Oryza sativa Os01g0862300 protein (Os01g0862300) [Q0JHI3]

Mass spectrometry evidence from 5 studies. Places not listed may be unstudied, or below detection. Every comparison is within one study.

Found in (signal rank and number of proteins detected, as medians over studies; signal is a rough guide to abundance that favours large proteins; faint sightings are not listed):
seed	rank 1400 of 6000 (1 study)
seedling	rank 1200 of 4200 (1 study)
leaf	rank 1700 of 7500 (3 studies, 1300 to 2000)
shoot (Oryza sativa with Rhizoctonia solani)	rank 1700 of 4300 (1 study)
shoot	rank 1700 of 4300 (1 study)

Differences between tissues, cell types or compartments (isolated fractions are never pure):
Oryza sativa; seed vs leaf: 1.6x higher (n=3)